Protein content of human right atrial appendage from coronary bypass patients who stayed in sinus rhythm [1-492 of 3938]

Right atrial appendage tissue is routinely cut away during coronary artery bypass grafting when the heart-lung machine is connected. These samples were taken at surgery from patients who were in sinus rhythm beforehand and who remained in normal rhythm for the rest of their hospital stay.

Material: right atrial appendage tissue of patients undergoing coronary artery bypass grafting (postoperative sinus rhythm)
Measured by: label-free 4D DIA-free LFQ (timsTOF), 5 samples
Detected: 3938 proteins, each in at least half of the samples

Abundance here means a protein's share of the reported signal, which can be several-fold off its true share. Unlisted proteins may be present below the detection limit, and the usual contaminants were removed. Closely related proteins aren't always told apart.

gene,name,abundance (%)
ACTC1,"Actin, alpha cardiac muscle 1",2.4
ACTA2,"Actin, aortic smooth muscle",2.2
MYL4,Myosin light chain 4,1.9
ALB,Albumin,1.6
MYH6,Myosin-6,1.6
MYL7,"Myosin regulatory light chain 2, atrial isoform",1.4
HBA1,Hemoglobin subunit alpha,1
HBB,Hemoglobin subunit beta,0.97
MYH7,Myosin-7,0.94
MB,Myoglobin,0.84
TPM3,Tropomyosin alpha-3 chain,0.78
GAPDH,Glyceraldehyde-3-phosphate dehydrogenase,0.74
IGHG1,Immunoglobulin heavy constant gamma 1,0.7
DES,Desmin,0.66
CRYAB,Alpha-crystallin B chain,0.65
IGKC,Immunoglobulin kappa constant,0.65
SLC25A4,ADP/ATP translocase 1,0.64
H2AC14/H2AC12/H2AJ/…,Histone H2A type 1-J,0.63
ATP5F1B,"ATP synthase F(1) complex subunit beta, mitochondrial",0.6
NPPA,Natriuretic peptides A,0.59
H4C1,Histone H4,0.58
COL1A1,Collagen alpha-1(I) chain,0.58
ACTG1,"Actin, cytoplasmic 2",0.57
TPM1,Tropomyosin alpha-1 chain,0.54
CKM,Creatine kinase M-type,0.52
VIM,Vimentin,0.51
MDH2,"Malate dehydrogenase, mitochondrial",0.51
H3-3A/H3C15/H3-4/…,Histone H3.3,0.5
MT-CO2,Cytochrome c oxidase subunit 2,0.49
ATP5F1A,"ATP synthase F(1) complex subunit alpha, mitochondrial",0.48
HSPB1,Heat shock protein beta-1,0.47
TNNC1,"Troponin C, slow skeletal and cardiac muscles",0.45
TNNT2,"Troponin T, cardiac muscle",0.44
COL1A2,Collagen alpha-2(I) chain,0.43
CKMT2,"Creatine kinase S-type, mitochondrial",0.41
ACTN2,Alpha-actinin-2,0.4
LGALS1,Galectin-1,0.39
ALDOA,Fructose-bisphosphate aldolase A,0.38
NDUFA4,Cytochrome c oxidase subunit NDUFA4,0.37
POSTN,Periostin,0.35
S100A1,Protein S100-A1,0.34
IGLC3/IGLC2/IGLC6,Immunoglobulin lambda constant 3,0.33
COL6A1,Collagen alpha-1(VI) chain,0.33
FBN1,Fibrillin-1,0.32
MDH1,"Malate dehydrogenase, cytoplasmic",0.31
ATP2A2,Sarcoplasmic/endoplasmic reticulum calcium ATPase 2,0.31
H2BC13/H2BC14/H2BC15/…,Histone H2B type 1-L,0.31
ACO2,"Aconitate hydratase, mitochondrial",0.31
APCS,Serum amyloid P-component,0.3
FBXO38,F-box only protein 38,0.3
TNNI3,"Troponin I, cardiac muscle",0.3
TPI1,Triosephosphate isomerase,0.3
SKIC3,Superkiller complex protein 3,0.28
PGAM2,Phosphoglycerate mutase 2,0.27
COL6A2,Collagen alpha-2(VI) chain,0.27
ACTN4,Alpha-actinin-4,0.27
RPS27A/UBA52/UBB/…,Ubiquitin-ribosomal protein eS31 fusion protein,0.27
IGHG2,Immunoglobulin heavy constant gamma 2,0.27
AAAS,Aladin,0.27
MYBPC3,"Myosin-binding protein C, cardiac-type",0.26
LDHB,L-lactate dehydrogenase B chain,0.26
COX4I1,"Cytochrome c oxidase subunit 4 isoform 1, mitochondrial",0.26
UQCRC2,"Cytochrome b-c1 complex subunit 2, mitochondrial",0.26
GOT2,"Aspartate aminotransferase, mitochondrial",0.25
SLC20A2,Sodium-dependent phosphate transporter 2,0.25
SLC25A3,Solute carrier family 25 member 3,0.25
CASQ2,Calsequestrin-2,0.24
COL6A3,Collagen alpha-3(VI) chain,0.24
MYH7B,Myosin-7B,0.24
ATP5MG,"ATP synthase F(0) complex subunit g, mitochondrial",0.23
ATP5PD,"ATP synthase peripheral stalk subunit d, mitochondrial",0.23
CS,"Citrate synthase, mitochondrial",0.23
FABP3,"Fatty acid-binding protein, heart",0.23
CAV1,Caveolin-1,0.23
COL3A1,Collagen alpha-1(III) chain,0.23
LDB3,LIM domain-binding protein 3,0.22
COX7A1,"Cytochrome c oxidase subunit 7A1, mitochondrial",0.22
DCN,Decorin,0.22
SLC25A11,Mitochondrial 2-oxoglutarate/malate carrier protein,0.22
MGST3,"Glutathione S-transferase 3, mitochondrial",0.22
ANXA2/ANXA2P2,Annexin A2,0.21
PKM,Pyruvate kinase PKM,0.21
TTN,Titin,0.21
RALGAPA1,Ral GTPase-activating protein subunit alpha-1,0.21
UQCRC1,"Cytochrome b-c1 complex subunit 1, mitochondrial",0.21
CSRP3,Cysteine and glycine-rich protein 3,0.2
ATP5F1D,"ATP synthase F(1) complex subunit delta, mitochondrial",0.2
CAVIN1,Caveolae-associated protein 1,0.2
BGN,Biglycan,0.2
TGM2,Protein-glutamine gamma-glutamyltransferase 2,0.2
PRDX2,Peroxiredoxin-2,0.2
YWHAE,14-3-3 protein epsilon,0.19
GSS,Glutathione synthetase,0.19
FH,"Fumarate hydratase, mitochondrial",0.19
LDHA,L-lactate dehydrogenase A chain,0.19
DSP,Desmoplakin,0.19
HSPA1B/HSPA1A,Heat shock 70 kDa protein 1B,0.19
VDAC1,Non-selective voltage-gated ion channel VDAC1,0.18
HPX,Hemopexin,0.18
SOD2,"Superoxide dismutase [Mn], mitochondrial",0.18
PRDX1,Peroxiredoxin-1,0.18
IDH2,"Isocitrate dehydrogenase [NADP], mitochondrial",0.18
VDAC2,Non-selective voltage-gated ion channel VDAC2,0.18
TUBA1B,Tubulin alpha-1B chain,0.17
COX5B,"Cytochrome c oxidase subunit 5B, mitochondrial",0.17
PRELP,Prolargin,0.17
SERPINA1,Alpha-1-antitrypsin,0.17
ATP5PO,"ATP synthase peripheral stalk subunit OSCP, mitochondrial",0.17
VTN,Vitronectin,0.17
PDHB,"Pyruvate dehydrogenase E1 component subunit beta, mitochondrial",0.17
DECR1,"2,4-dienoyl-CoA reductase [(3E)-enoyl-CoA-producing], mitochondrial",0.17
PGK1,Phosphoglycerate kinase 1,0.16
GSN,Gelsolin,0.16
DLD,"Dihydrolipoyl dehydrogenase, mitochondrial",0.16
VDAC3,Non-selective voltage-gated ion channel VDAC3,0.16
APOA1,Apolipoprotein A-I,0.15
TF,Serotransferrin,0.15
AKAP12,A-kinase anchor protein 12,0.15
CYC1,"Cytochrome c1, heme protein, mitochondrial",0.15
CYCS,Cytochrome c,0.15
MYL2,"Myosin regulatory light chain 2, ventricular/cardiac muscle isoform",0.15
COX7A2,"Cytochrome c oxidase subunit 7A2, mitochondrial",0.15
LUM,Lumican,0.15
HSPA5,Endoplasmic reticulum chaperone BiP,0.15
ATP5F1C,"ATP synthase F(1) complex subunit gamma, mitochondrial",0.15
UQCRFS1/UQCRFS1P1,"Cytochrome b-c1 complex subunit Rieske, mitochondrial",0.15
PRDX3,"Thioredoxin-dependent peroxide reductase, mitochondrial",0.15
APOE,Apolipoprotein E,0.15
ACAT1,"Acetyl-CoA acetyltransferase, mitochondrial",0.15
EEF1A2,Elongation factor 1-alpha 2,0.14
PEBP1,Phosphatidylethanolamine-binding protein 1,0.14
TUBB4B,Tubulin beta-4B chain,0.14
LACTB,"Serine beta-lactamase-like protein LACTB, mitochondrial",0.14
ENO1,Alpha-enolase,0.14
ACTBL2,Beta-actin-like protein 2,0.14
H3-7,Histone H3-7,0.14
TUBB6,Tubulin beta-6 chain,0.14
TUFM,"Elongation factor Tu, mitochondrial",0.14
PDHA1,"Pyruvate dehydrogenase E1 component subunit alpha, somatic form, mitochondrial",0.13
UQCRB,Cytochrome b-c1 complex subunit 7,0.13
HSPG2,Basement membrane-specific heparan sulfate proteoglycan core protein,0.13
COX6A2,"Cytochrome c oxidase subunit 6A2, mitochondrial",0.13
PRDX6,Peroxiredoxin-6,0.13
NDUFV2,"NADH dehydrogenase [ubiquinone] flavoprotein 2, mitochondrial",0.13
NDUFS3,"NADH dehydrogenase [ubiquinone] iron-sulfur protein 3, mitochondrial",0.13
PRDX5,"Peroxiredoxin-5, mitochondrial",0.13
GOT1,"Aspartate aminotransferase, cytoplasmic",0.13
PPIA,Peptidyl-prolyl cis-trans isomerase A,0.13
PDLIM5,PDZ and LIM domain protein 5,0.13
MYH13,Myosin-13,0.12
GSTP1,Glutathione S-transferase P,0.12
TNS1,Tensin-1,0.12
ACADVL,"Very long-chain specific acyl-CoA dehydrogenase, mitochondrial",0.12
CLU,Clusterin,0.12
CTSD,Cathepsin D,0.12
ANXA6,Annexin A6,0.12
CALM3/CALM2/CALM1,Calmodulin-3,0.12
LMNA,Prelamin-A/C,0.12
FGG,Fibrinogen gamma chain,0.12
COX5A,"Cytochrome c oxidase subunit 5A, mitochondrial",0.12
MYOM2,Myomesin-2,0.12
COL4A1,Collagen alpha-1(IV) chain,0.12
NDUFS1,"NADH-ubiquinone oxidoreductase 75 kDa subunit, mitochondrial",0.12
NDUFB9,NADH dehydrogenase [ubiquinone] 1 beta subcomplex subunit 9,0.12
HADHA,"Trifunctional enzyme subunit alpha, mitochondrial",0.12
TUBB2A,Tubulin beta-2A chain,0.12
ATP5MF,"ATP synthase F(0) complex subunit f, mitochondrial",0.12
NDUFAB1,"Acyl carrier protein, mitochondrial",0.12
TUBB,Tubulin beta chain,0.12
CRIP2,Cysteine-rich protein 2,0.12
GPI,Glucose-6-phosphate isomerase,0.12
APOB,Apolipoprotein B-100,0.12
CYB5R3,NADH-cytochrome b5 reductase 3,0.12
DLST,"Dihydrolipoyllysine-residue succinyltransferase component of 2-oxoglutarate dehydrogenase complex, mitochondrial",0.11
HSPD1,"60 kDa heat shock protein, mitochondrial",0.11
NIPSNAP2,Protein NipSnap homolog 2,0.11
SUCLA2,"Succinate--CoA ligase [ADP-forming] subunit beta, mitochondrial",0.11
HSP90AA1,Heat shock protein HSP 90-alpha,0.11
COX6B1,Cytochrome c oxidase subunit 6B1,0.11
PREB,Guanine nucleotide-exchange factor SEC12,0.11
ATP5PB,"ATP synthase peripheral stalk subunit b, mitochondrial",0.11
NNT,"NAD(P) transhydrogenase, mitochondrial",0.11
ALDH2,"Aldehyde dehydrogenase, mitochondrial",0.11
PYGB,"Glycogen phosphorylase, brain form",0.11
TUBA1A,Tubulin alpha-1A chain,0.11
ATP8B2,Phospholipid-transporting ATPase ID,0.11
CISD1,CDGSH iron-sulfur domain-containing protein 1,0.11
EEF1A1/EEF1A1P5,Elongation factor 1-alpha 1,0.11
MIF,Macrophage migration inhibitory factor,0.11
MYL3,Myosin light chain 3,0.11
SERPINC1,Antithrombin-III,0.11
SOD1,Superoxide dismutase [Cu-Zn],0.11
CCDC158,Coiled-coil domain-containing protein 158,0.11
UQCRH,"Cytochrome b-c1 complex subunit 6, mitochondrial",0.11
OGDH,2-oxoglutarate dehydrogenase complex component E1,0.1
C3,Complement C3,0.1
MYOZ2,Myozenin-2,0.1
S100A10,Protein S100-A10,0.1
FHL1,Four and a half LIM domains protein 1,0.1
HSPA8,Heat shock cognate 71 kDa protein,0.1
HSPE1,"10 kDa heat shock protein, mitochondrial",0.1
IMMT,MICOS complex subunit MIC60,0.1
MYCBP2,E3 ubiquitin-protein ligase MYCBP2,0.1
HSPA9,"Stress-70 protein, mitochondrial",0.1
NDUFV1,"NADH dehydrogenase [ubiquinone] flavoprotein 1, mitochondrial",0.1
UQCR10,Cytochrome b-c1 complex subunit 9,0.099
APOH,Beta-2-glycoprotein 1,0.099
MYH14,Myosin-14,0.099
ACTA1,"Actin, alpha skeletal muscle",0.099
HADH,"Hydroxyacyl-coenzyme A dehydrogenase, mitochondrial",0.099
CAP2,Adenylyl cyclase-associated protein 2,0.098
NDUFA8,NADH dehydrogenase [ubiquinone] 1 alpha subcomplex subunit 8,0.098
NIPSNAP3B,Protein NipSnap homolog 3B,0.096
DBI,Acyl-CoA-binding protein,0.096
NDUFB4,NADH dehydrogenase [ubiquinone] 1 beta subcomplex subunit 4,0.096
AMBP,Protein AMBP,0.094
MFAP2,Microfibrillar-associated protein 2,0.094
HBD,Hemoglobin subunit delta,0.093
NDUFA5,NADH dehydrogenase [ubiquinone] 1 alpha subcomplex subunit 5,0.091
FHL2,Four and a half LIM domains protein 2,0.09
FGA,Fibrinogen alpha chain,0.089
CFL1,Cofilin-1,0.089
ETFA,"Electron transfer flavoprotein subunit alpha, mitochondrial",0.088
AHNAK,Neuroblast differentiation-associated protein AHNAK,0.088
CDH13,Cadherin-13,0.087
HK1,Hexokinase-1,0.087
SDHA,"Succinate dehydrogenase [ubiquinone] flavoprotein subunit, mitochondrial",0.087
ANXA5,Annexin A5,0.087
ETFB,Electron transfer flavoprotein subunit beta,0.086
HP,Haptoglobin,0.086
PGAM1,Phosphoglycerate mutase 1,0.086
NDUFB6,NADH dehydrogenase [ubiquinone] 1 beta subcomplex subunit 6,0.086
NDUFB10,NADH dehydrogenase [ubiquinone] 1 beta subcomplex subunit 10,0.085
MAOA,Amine oxidase [flavin-containing] A,0.085
ATP5PF,"ATP synthase peripheral stalk subunit F6, mitochondrial",0.085
NDUFA11,NADH dehydrogenase [ubiquinone] 1 alpha subcomplex subunit 11,0.085
YWHAZ,14-3-3 protein zeta/delta,0.084
RABGGTA,Geranylgeranyl transferase type-2 subunit alpha,0.083
SUCLG1,"Succinate--CoA ligase [ADP/GDP-forming] subunit alpha, mitochondrial",0.083
COL4A2,Collagen alpha-2(IV) chain,0.083
NDUFA9,"NADH dehydrogenase [ubiquinone] 1 alpha subcomplex subunit 9, mitochondrial",0.083
HADHB,"Trifunctional enzyme subunit beta, mitochondrial",0.083
CD59,CD59 glycoprotein,0.082
RABEP2,Rab GTPase-binding effector protein 2,0.082
CANX,Calnexin,0.082
AIFM1,"Apoptosis-inducing factor 1, mitochondrial",0.082
LAMC1,Laminin subunit gamma-1,0.082
TMEM109,Voltage-gated monoatomic cation channel TMEM109,0.082
IGHA1,Immunoglobulin heavy constant alpha 1,0.081
CKB,Creatine kinase B-type,0.081
AK1,Adenylate kinase isoenzyme 1,0.081
FGB,Fibrinogen beta chain,0.08
IGLL5/IGLC1,Immunoglobulin lambda-like polypeptide 5,0.08
GPX3,Glutathione peroxidase 3,0.08
USP9Y,Ubiquitin carboxyl-terminal hydrolase 9Y,0.079
SRL,Sarcalumenin,0.079
TNNI1,"Troponin I, slow skeletal muscle",0.078
CALR,Calreticulin,0.077
GNB1,Guanine nucleotide-binding protein G(I)/G(S)/G(T) subunit beta-1,0.076
TAGLN,Transgelin,0.076
OGN,Mimecan,0.076
IDH3A,"Isocitrate dehydrogenase [NAD] subunit alpha, mitochondrial",0.076
ATP5ME,"ATP synthase F(0) complex subunit e, mitochondrial",0.076
FLNC,Filamin-C,0.075
SLC25A6,ADP/ATP translocase 3,0.075
ECI1,"Enoyl-CoA delta isomerase 1, mitochondrial",0.075
DLAT,"Dihydrolipoyllysine-residue acetyltransferase component of pyruvate dehydrogenase complex, mitochondrial",0.075
FBLN2,Fibulin-2,0.075
LAMB2,Laminin subunit beta-2,0.074
NDUFS2,"NADH dehydrogenase [ubiquinone] iron-sulfur protein 2, mitochondrial",0.074
SDHB,"Succinate dehydrogenase [ubiquinone] iron-sulfur subunit, mitochondrial",0.074
JPH2,Junctophilin-2,0.074
TTR,Transthyretin,0.074
PFKM,"ATP-dependent 6-phosphofructokinase, muscle type",0.073
ECH1,"Delta(3,5)-Delta(2,4)-dienoyl-CoA isomerase, mitochondrial",0.073
NDUFS8,"NADH dehydrogenase [ubiquinone] iron-sulfur protein 8, mitochondrial",0.072
SMC1A,Structural maintenance of chromosomes protein 1A,0.072
SRPRA,Signal recognition particle receptor subunit alpha,0.071
ATP5MJ,"ATP synthase F(0) complex subunit j, mitochondrial",0.071
ACAA2,"3-ketoacyl-CoA thiolase, mitochondrial",0.07
NDUFS4,"NADH dehydrogenase [ubiquinone] iron-sulfur protein 4, mitochondrial",0.07
MAOB,Amine oxidase [flavin-containing] B,0.07
RAB6A,Ras-related protein Rab-6A,0.07
H2BC21/H2BC3/H2BC17/…,Histone H2B type 2-E,0.07
MYOM1,Myomesin-1,0.07
SORBS2,Sorbin and SH3 domain-containing protein 2,0.069
ATP5MK,"ATP synthase F(0) complex subunit k, mitochondrial",0.069
VCL,Vinculin,0.069
HSP90B1,Endoplasmin,0.068
CRYM,Ketimine reductase mu-crystallin,0.068
NDUFB8,"NADH dehydrogenase [ubiquinone] 1 beta subcomplex subunit 8, mitochondrial",0.068
ILK,Scaffold protein ILK,0.068
ACADM,"Medium-chain specific acyl-CoA dehydrogenase, mitochondrial",0.068
ARL6IP5,PRA1 family protein 3,0.067
MYBPHL,Myosin-binding protein H-like,0.067
NDUFB11,"NADH dehydrogenase [ubiquinone] 1 beta subcomplex subunit 11, mitochondrial",0.067
SUCLG2,"Succinate--CoA ligase [GDP-forming] subunit beta, mitochondrial",0.067
SLC25A12,"Electrogenic aspartate/glutamate antiporter SLC25A12, mitochondrial",0.066
PFN1,Profilin-1,0.066
ADH1B/ADH1A,All-trans-retinol dehydrogenase [NAD(+)] ADH1B,0.066
SPTAN1,"Spectrin alpha chain, non-erythrocytic 1",0.066
SLC30A9,"Proton-coupled zinc antiporter SLC30A9, mitochondrial",0.066
HSPB6,Heat shock protein beta-6,0.066
NDUFA10,"NADH dehydrogenase [ubiquinone] 1 alpha subcomplex subunit 10, mitochondrial",0.065
ASAH1,Acid ceramidase,0.065
GNA11,Guanine nucleotide-binding protein subunit alpha-11,0.065
PARK7,Parkinson disease protein 7,0.065
HNRNPA2B1,Heterogeneous nuclear ribonucleoproteins A2/B1,0.065
PHB2,Prohibitin-2,0.065
MT-ATP8,ATP synthase F(0) complex subunit 8,0.064
MSN,Moesin,0.064
SERPINA3,Alpha-1-antichymotrypsin,0.064
ANXA1,Annexin A1,0.064
NDUFS6,"NADH dehydrogenase [ubiquinone] iron-sulfur protein 6, mitochondrial",0.064
COQ3,"Ubiquinone biosynthesis O-methyltransferase, mitochondrial",0.063
SLC25A13,"Electrogenic aspartate/glutamate antiporter SLC25A13, mitochondrial",0.063
PHB1,Prohibitin 1,0.062
FAM162A,Protein FAM162A,0.062
CHCHD3,MICOS complex subunit MIC19,0.062
RYR2,Ryanodine receptor 2,0.062
SPTLC2,Serine palmitoyltransferase 2,0.062
HECTD3,E3 ubiquitin-protein ligase HECTD3,0.061
CD81,CD81 antigen,0.061
ECHS1,"Enoyl-CoA hydratase, mitochondrial",0.061
YWHAG,14-3-3 protein gamma,0.061
ACTN1,Alpha-actinin-1,0.061
MT-CO3,Cytochrome c oxidase subunit 3,0.06
GLUD1,"Glutamate dehydrogenase 1, mitochondrial",0.06
UQCRQ,Cytochrome b-c1 complex subunit 8,0.06
IGHG3,Immunoglobulin heavy constant gamma 3,0.06
P4HA2,Prolyl 4-hydroxylase subunit alpha-2,0.06
FN1,Fibronectin,0.059
DPYSL2,Dihydropyrimidinase-related protein 2,0.059
ANXA11,Annexin A11,0.058
NDUFA2,NADH dehydrogenase [ubiquinone] 1 alpha subcomplex subunit 2,0.057
NIBAN1,Protein Niban 1,0.057
TPP2,Tripeptidyl-peptidase 2,0.057
OBSCN,Obscurin,0.057
RARS1,"Arginine--tRNA ligase, cytoplasmic",0.057
PDIA3,Protein disulfide-isomerase A3,0.057
HIBADH,"3-hydroxyisobutyrate dehydrogenase, mitochondrial",0.057
NDUFA13,NADH dehydrogenase [ubiquinone] 1 alpha subcomplex subunit 13,0.057
MT-CO1,Cytochrome c oxidase subunit 1,0.056
HNRNPDL,Heterogeneous nuclear ribonucleoprotein D-like,0.056
ENO3,Beta-enolase,0.056
COX7C,"Cytochrome c oxidase subunit 7C, mitochondrial",0.056
CAVIN2,Caveolae-associated protein 2,0.055
SGCG,Gamma-sarcoglycan,0.055
AK3,"GTP:AMP phosphotransferase AK3, mitochondrial",0.055
ACOT1,Acyl-coenzyme A thioesterase 1,0.055
DGLUCY,"D-glutamate cyclase, mitochondrial",0.055
VPS13D,Intermembrane lipid transfer protein VPS13D,0.055
FTH1,Ferritin heavy chain,0.054
NDUFB3,NADH dehydrogenase [ubiquinone] 1 beta subcomplex subunit 3,0.054
VCAN,Versican core protein,0.054
OXCT1,"Succinyl-CoA:3-ketoacid coenzyme A transferase 1, mitochondrial",0.054
NDUFS7,"NADH dehydrogenase [ubiquinone] iron-sulfur protein 7, mitochondrial",0.053
COQ9,"Ubiquinone biosynthesis protein COQ9, mitochondrial",0.053
CAT,Catalase,0.052
ACOT13,Acyl-coenzyme A thioesterase 13,0.052
NDUFB7,NADH dehydrogenase [ubiquinone] 1 beta subcomplex subunit 7,0.052
MFAP5,Microfibrillar-associated protein 5,0.052
ARHGDIA,Rho GDP-dissociation inhibitor 1,0.052
ADH5,Alcohol dehydrogenase class-3,0.051
MPC2,Mitochondrial pyruvate carrier 2,0.051
AKR1B1,Aldo-keto reductase family 1 member B1,0.051
ATP1A1,Sodium/potassium-transporting ATPase subunit alpha-1,0.051
HSP90AB1,Heat shock protein HSP 90-beta,0.051
NDUFA12,NADH dehydrogenase [ubiquinone] 1 alpha subcomplex subunit 12,0.051
FBLN1,Fibulin-1,0.05
GATD3,"Glutamine amidotransferase-like class 1 domain-containing protein 3, mitochondrial",0.05
PRKAG2,5'-AMP-activated protein kinase subunit gamma-2,0.05
DMD,Dystrophin,0.05
TUBB8,Tubulin beta-8 chain,0.05
NDUFB5,"NADH dehydrogenase [ubiquinone] 1 beta subcomplex subunit 5, mitochondrial",0.05
NES,Nestin,0.05
C4A,Complement C4-A,0.049
COL6A6,Collagen alpha-6(VI) chain,0.049
RPN1,Dolichyl-diphosphooligosaccharide--protein glycosyltransferase subunit 1,0.048
DKK3,Dickkopf-related protein 3,0.048
HSD17B10,3-hydroxyacyl-CoA dehydrogenase type-2,0.048
FLNA,Filamin-A,0.047
MACF1,"Microtubule-actin cross-linking factor 1, isoforms 1/2/3/4/5",0.047
NDUFC2/NDUFC2-KCTD14,NADH dehydrogenase [ubiquinone] 1 subunit C2,0.047
GFPT1,Glutamine--fructose-6-phosphate aminotransferase [isomerizing] 1,0.047
MYH11,Myosin-11,0.047
RPLP1,Large ribosomal subunit protein P1,0.046
HNRNPA1/HNRNPA1L2,Heterogeneous nuclear ribonucleoprotein A1,0.046
HIGD1A,"HIG1 domain family member 1A, mitochondrial",0.046
WDR1,WD repeat-containing protein 1,0.045
COL14A1,Collagen alpha-1(XIV) chain,0.045
MT-ND5,NADH-ubiquinone oxidoreductase chain 5,0.045
COX6A1,"Cytochrome c oxidase subunit 6A1, mitochondrial",0.045
GYG1,Glycogenin-1,0.044
DYNC1H1,Cytoplasmic dynein 1 heavy chain 1,0.044
P4HB,Protein disulfide-isomerase,0.044
NDUFA3,NADH dehydrogenase [ubiquinone] 1 alpha subcomplex subunit 3,0.044
PDLIM3,PDZ and LIM domain protein 3,0.044
SLC25A5,ADP/ATP translocase 2,0.043
MACROH2A1,Core histone macro-H2A.1,0.043
DNAJB9,DnaJ homolog subfamily B member 9,0.043
NME2/NME2P1,Nucleoside diphosphate kinase B,0.042
ATP5F1EP2/ATP5F1E,"ATP synthase subunit epsilon-like protein, mitochondrial",0.042
TOP2B,DNA topoisomerase 2-beta,0.042
GNAO1,Guanine nucleotide-binding protein G(o) subunit alpha,0.042
CD36,Platelet glycoprotein 4,0.042
AK2,"Adenylate kinase 2, mitochondrial",0.042
MYOM3,Myomesin-3,0.042
VCP,Transitional endoplasmic reticulum ATPase,0.042
ROCK2,Rho-associated protein kinase 2,0.042
SLMAP,Sarcolemmal membrane-associated protein,0.042
PCMT1,Protein-L-isoaspartate(D-aspartate) O-methyltransferase,0.042
CTSS,Cathepsin S,0.041
TGFBI,Transforming growth factor-beta-induced protein ig-h3,0.041
FAHD1,"Oxaloacetate tautomerase FAHD1, mitochondrial",0.041
PGM5,Phosphoglucomutase-like protein 5,0.041
PLIN4,Perilipin-4,0.041
ATP1B1,Sodium/potassium-transporting ATPase subunit beta-1,0.041
DHX30,ATP-dependent RNA helicase DHX30,0.041
AOC3,Amine oxidase [copper-containing] 3,0.041
PLA2G2A,"Phospholipase A2, membrane associated",0.041
MYZAP,Myocardial zonula adherens protein,0.041
ME2,"NAD-dependent malic enzyme, mitochondrial",0.04
LAMA2,Laminin subunit alpha-2,0.04
GSTK1,Glutathione S-transferase kappa 1,0.04
RTN4,Reticulon-4,0.04
SYNPO2L,Synaptopodin 2-like protein,0.04
GSTO1,Glutathione S-transferase omega-1,0.04
FIS1,Mitochondrial fission 1 protein,0.04
CFL2,Cofilin-2,0.04
RAB1A,Ras-related protein Rab-1A,0.04
SDHC,"Succinate dehydrogenase cytochrome b560 subunit, mitochondrial",0.04
LGALS3,Galectin-3,0.04
HSPB2,Heat shock protein beta-2,0.039
CSTB,Cystatin-B,0.039
SGCB,Beta-sarcoglycan,0.038
CTSB,Cathepsin B,0.038
EEF2,Elongation factor 2,0.038
CRYZ,Quinone oxidoreductase,0.038
DTNA,Dystrobrevin alpha,0.038
IDH3B,"Isocitrate dehydrogenase [NAD] subunit beta, mitochondrial",0.038
CA1,Carbonic anhydrase 1,0.038
SGCD,Delta-sarcoglycan,0.038
MUC16,Mucin-16,0.038
SPTBN1,"Spectrin beta chain, non-erythrocytic 1",0.038
EIF2B3,Translation initiation factor eIF2B subunit gamma,0.038
ITGA9,Integrin alpha-9,0.037
TPP1,Tripeptidyl-peptidase 1,0.037
FKBP1A,Peptidyl-prolyl cis-trans isomerase FKBP1A,0.037
KRT8,"Keratin, type II cytoskeletal 8",0.037
ITLN1,Intelectin-1,0.037
FLII,Protein flightless-1 homolog,0.037
CLTC,Clathrin heavy chain 1,0.037
CPT1B,"Carnitine O-palmitoyltransferase 1, muscle isoform",0.037
NT5C1A,Cytosolic 5'-nucleotidase 1A,0.037
MXRA7,Matrix-remodeling-associated protein 7,0.037
ARF1/ARF3,ADP-ribosylation factor 1,0.037
CAMK2D,Calcium/calmodulin-dependent protein kinase type II subunit delta,0.037
NEBL,Nebulette,0.037
CYB5R1,NADH-cytochrome b5 reductase 1,0.037
GNAI2,Guanine nucleotide-binding protein G(i) subunit alpha-2,0.037
NID2,Nidogen-2,0.036
ADPRHL1,Inactive ADP-ribosyltransferase ARH2,0.036
PRKAR1A,cAMP-dependent protein kinase type I-alpha regulatory subunit,0.036
AHSG,Alpha-2-HS-glycoprotein,0.036
PDIA6,Protein disulfide-isomerase A6,0.036
CFH,Complement factor H,0.036
C1QBP,"Complement component 1 Q subcomponent-binding protein, mitochondrial",0.036
CCT7,T-complex protein 1 subunit eta,0.036
ST13/ST13P4/ST13P5,Hsc70-interacting protein,0.036
AK4,"Adenylate kinase 4, mitochondrial",0.036
FBLN5,Fibulin-5,0.036
VAPB,Vesicle-associated membrane protein-associated protein B/C,0.036
DSTN,Destrin,0.036
PTGDS,Prostaglandin-H2 D-isomerase,0.035
TAGLN2,Transgelin-2,0.035
GPD1L,Glycerol-3-phosphate dehydrogenase 1-like protein,0.035
PGM1,Phosphoglucomutase-1,0.035
ITGB1,Integrin beta-1,0.035
EMILIN1,EMILIN-1,0.035
FTL,Ferritin light chain,0.035
HHATL,Protein-cysteine N-palmitoyltransferase HHAT-like protein,0.035
TIMP3,Metalloproteinase inhibitor 3,0.035
TNXB,Tenascin-X,0.035
ITIH1,Inter-alpha-trypsin inhibitor heavy chain H1,0.035
EIF2A,Eukaryotic translation initiation factor 2A,0.034
ANXA7,Annexin A7,0.034
MYH9,Myosin-9,0.034
BANF1,Barrier-to-autointegration factor,0.034
RNH1,Ribonuclease inhibitor,0.034
MYL6,Myosin light polypeptide 6,0.034
HSDL2,Hydroxysteroid dehydrogenase-like protein 2,0.034

Atrial-specific proteins rank near the top, including the atrial myosin light chains MYL4 and MYL7, the alpha-myosin heavy chain MYH6, and natriuretic peptide A (NPPA), alongside abundant mitochondrial energy enzymes. Albumin, haemoglobin and immunoglobulins come from blood held in the tissue. Collagens, fibrillin and periostin reflect the connective tissue of the appendage wall.